Homo sapiens GASK1B, Golgi-associated kinase 1B [Q6UWH4]

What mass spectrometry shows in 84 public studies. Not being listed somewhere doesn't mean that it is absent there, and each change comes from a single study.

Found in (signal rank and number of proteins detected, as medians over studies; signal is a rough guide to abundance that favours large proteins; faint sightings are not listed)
  decidua	rank 340 of 1900 (1 study)
  urine	rank 720 of 2400 (2 studies, 420 to 1000)
  carotid atherosclerotic plaque	rank 1000 of 4400 (1 study)
  sweat	rank 570 of 920 (2 studies, 560 to 570)
  cerebrospinal fluid	rank 710 of 1200 (8 studies, middle half 610 to 880)
  midbrain organoids	rank 2100 of 6300 (1 study)
  adrenal gland	rank 2400 of 6900 (2 studies)
  CHP-212 cells	rank 1300 of 1900 (1 study)
  granulosa cells	rank 2100 of 4600 (2 studies, 1900 to 2200)
  endothelial colony forming cells	rank 2800 of 8300 (1 study)
  aortic valve	rank 2100 of 3800 (1 study)
  temporal artery	rank 2200 of 4200 (1 study)
  blood outgrowth endothelial cells	rank 3400 of 8300 (1 study)
  prostate cancer organoids	rank 3200 of 7100 (1 study)
  occipital artery	rank 2500 of 4200 (1 study)
  kidney endothelial cells	rank 3700 of 8500 (1 study)
  thoracic aorta	rank 3300 of 6800 (1 study)
  dermal fibroblasts	rank 3100 of 5700 (1 study)
  cardiac endothelial cells	rank 3800 of 8400 (1 study)
  LNCaP cells	rank 3400 of 6400 (2 studies, 1300 to 5500)
  lung endothelial cells	rank 3900 of 8500 (1 study)
  peripheral blood AML blasts	rank 3200 of 5500 (1 study)
  brain endothelial cells	rank 4000 of 8500 (1 study)
  aortic endothelial cells	rank 4300 of 8600 (1 study)
  brain microvascular endothelial cells	rank 3800 of 6500 (2 studies, 3500 to 4100)
  hepatocytes	rank 3500 of 5100 (1 study)
  iPSC-derived endothelial cells	rank 4000 of 6700 (1 study)
  HepG2 cells	rank 4400 of 8000 (10 studies, middle half 3800 to 4700)
  umbilical vein endothelial cells	rank 4100 of 6500 (1 study)
  liver endothelial cells	rank 4700 of 8400 (1 study)
  lentoid bodies	rank 4900 of 8700 (1 study)
  patient-derived tumoroids	rank 4300 of 6600 (1 study)
  hepatic stellate cells	rank 4400 of 6400 (1 study)
  iPSC-derived macrophages	rank 5300 of 9100 (1 study)
  pancreatic tumor	rank 5100 of 8200 (2 studies, 4100 to 6200)
  valve interstitial cells	rank 5100 of 7600 (1 study)
  HT-29 cells	rank 5800 of 9400 (2 studies, 5500 to 6100)
  Merkel cell carcinoma xenograft tumor (Homo sapiens with Mus musculus)	rank 7100 of 11000 (1 study)

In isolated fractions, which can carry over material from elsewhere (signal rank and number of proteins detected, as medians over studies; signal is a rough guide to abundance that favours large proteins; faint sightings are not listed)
  LNCaP cells, extracellular vesicles	rank 240 of 3800 (1 study)
  adipocytes, culture medium	rank 180 of 1600 (1 study)
  pancreatic stellate cells, culture medium	rank 240 of 1100 (1 study)
  iPSC-derived astrocytes, culture medium	rank 600 of 3100 (1 study)
  amniotic fluid, extracellular vesicles	rank 980 of 4100 (2 studies, 960 to 1000)

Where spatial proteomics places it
  Golgi apparatus	U2OS cells

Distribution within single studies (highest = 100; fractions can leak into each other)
  SK-BR-3 cells 100, HCC1937 cells 70, BT-549 cells 69, LCC2 cells 68, down to HCC1187 cells 41
  MDA-MB-453 cells 100, BT-549 cells 33, HCC1937 cells 24, SUM185PE cells 16, down to MDA-MB-231 cells 11
  HuH-6 cells 100, HepG2 cells 81, SNU-387 cells 13, HLE cells 8, down to HLF cells 5
  Huh-6 cells 100, HepG2 cells 81, SNU-387 cells 12, HLE cells 8, down to HLF cells 5

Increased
  triple-negative breast tumor vs matched adjacent non-tumor tissue — surgically resected breast tissue from patients with triple-negative breast cancer — 1.7× (n=9)
  1% O2 vs 20% O2 for 7 days — primary human coronary artery endothelial cells cultured for 7 days — quantified only in 1% O2 (n=5)
  TGFB1 (10 ng/mL, 48 h) vs untreated — human HCCLM3 hepatocellular carcinoma cells — 1.8× (n=3)
  replicative senescent vs proliferative, both ATP-supplemented — NP-40-soluble fraction of human IMR90 lung fibroblasts — 2.5× (n=4)
  Inflachromene (5 days) vs untreated — proliferative early-passage human IMR90 lung fibroblasts — quantified only in Inflachromene (n=3)
  DMAG-17 (3 days) vs untreated — proliferative early-passage human IMR90 lung fibroblasts — 2.6× (n=3)
  iPSC 201B7 vs parental dermal fibroblasts — human induced pluripotent stem cells 201B7 vs human dermal fibroblasts HDF1388 in culture — 9× (n=3)
  day 60 vs day 5 of maturation, cTnC D65A mutant — human iPSC-derived cardiomyocytes — 9.7× (n=3)
  day 17 of differentiation vs day 0 — human induced pluripotent stem cells differentiated into keratinocytes in culture — quantified only in Day 17 (n=5)
  differentiation day 2 (48 h) vs proliferating myoblasts (day -1) — immortalized human KM155C25 skeletal muscle satellite cells — 1.7× (n=3)
  differentiation day 3 (72 h) vs proliferating myoblasts (day -1) — immortalized human KM155C25 skeletal muscle satellite cells — 1.6× (n=3)
  differentiation day 4 (96 h) vs proliferating myoblasts (day -1) — immortalized human KM155C25 skeletal muscle satellite cells — 1.9× (n=3)
  LNCaP prostate cancer cells vs benign RWPE-1 cells, both in MEM — human LNCaP prostate cancer cells vs human RWPE-1 benign prostate epithelial cells — quantified only in LNCaP (n=3)
  talazoparib (50 nM, 48 h) vs DMSO — human MEL202 uveal melanoma cells with SF3B1 R625G mutation — 1.4× (n=3)
  TGFb1 (20 ng/ml, 5 h) vs untreated, both with control siRNA — conditioned medium of immortalized Duchenne muscular dystrophy human myotubes — 3.7× (n=3)
  TGFb1 (20 ng/ml, 5 h) vs untreated, both with SETDB1 knockdown — conditioned medium of immortalized Duchenne muscular dystrophy human myotubes — 2.2× (n=3)
  crenolanib vs PDGFB — conditioned medium of human pancreatic stellate cells — 1.7× (n=3)
  differentiation for 10 days vs undifferentiated, wild type — human SH-SY5Y neuroblastoma cells — quantified only in WT differentiated 10 (n=3)
  oscillatory shear stress vs static — human umbilical vein endothelial cells (HUVEC) cultured under flow or static conditions — 2.1× (n=4)

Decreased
  term vs second trimester gestation — extracellular vesicles isolated from human amniotic fluid — 3.8× (n=6)
  interferon gamma vs untreated — cultured human brain endothelial cells — 2.7× (n=3)
  50 µM morphine (24 h) vs untreated — extracellular vesicles released by primary human brain microvascular endothelial cells grown in culture — 2.2× (n=3)
  100 µM morphine (24 h) vs untreated — extracellular vesicles released by primary human brain microvascular endothelial cells grown in culture — 1.8× (n=3)
  subarachnoid hemorrhage vs control — cerebrospinal fluid from human patients — 2.2× (n=4)
  rosiglitazone vs solvent control — adipocytes differentiated in culture from stromal vascular fraction cells of human subcutaneous adipose tissue — quantified only in solvent (n=7)
  interferon gamma vs untreated — cultured human umbilical vein endothelial cells — 2.8× (n=3)
  interferon gamma vs untreated — cultured human kidney endothelial cells — 3.1× (n=3)
  10 nM R1881 vs ethanol vehicle — human LNCaP cells grown in charcoal-stripped serum medium — quantified only in vehicle (n=3)
  interferon gamma vs untreated — cultured human lung endothelial cells — 2.7× (n=3)
  large cell neuroendocrine carcinoma vs adenocarcinoma — early-stage non-small cell lung cancer tumours — 1.5× (n=10)
  doxycycline-induced CDS2 knockout vs DMSO vehicle — human OMM2.5 uveal melanoma cells expressing Cas9 with a doxycycline-inducible CDS2 sgRNA — 1.6× (n=3)
  rosiglitazone vs DMSO (4 days) — in vitro differentiated human SGBS adipocytes — 2.3× (n=4)
  10 µM TBBPS vs DMSO (4 days) — in vitro differentiated human SGBS adipocytes — 1.5× (n=4)
  rosiglitazone vs DMSO (8 days) — in vitro differentiated human SGBS adipocytes — 2.4× (n=3)
  10 µM TBBPA vs DMSO (8 days) — in vitro differentiated human SGBS adipocytes — 2.8× (n=4)
  10 µM TBBPS vs DMSO (8 days) — in vitro differentiated human SGBS adipocytes — 2.1× (n=4)

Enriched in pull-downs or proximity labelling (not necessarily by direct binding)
  nanoparticle set A enrichment vs no nanoparticles — human cerebrospinal fluid peptides in the flow-through of mixed-mode anion exchange glycopeptide enrichment — 13× (n=2)
  nanoparticle set B enrichment vs no nanoparticles — human cerebrospinal fluid peptides in the flow-through of mixed-mode anion exchange glycopeptide enrichment — 3.9× (n=2)

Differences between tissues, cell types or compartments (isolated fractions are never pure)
  late vs early endosomes, infected without amphotericin B — Homo sapiens A549 cells — 3.5× lower (n=3)
  anion exchange late peak vs protein extract — guanidine-HCl extracts of thoracic aortic aneurysm tissue from patients — 3.9× higher (n=3)
  extracellular vesicles vs input CSF — Homo sapiens cerebrospinal fluid — 4.1× higher (n=2, technical repeats)
  immortalized HCMEC/D3 cells vs primary HBMVEC — Homo sapiens — 4.2× lower (n=3)
  HepG2 cells vs PH5CH hepatocytes — Homo sapiens — quantified only in HepG2 (n=3)
  whole adipose tissue vs stromal vascular fraction — Homo sapiens — 2.5× higher (n=7)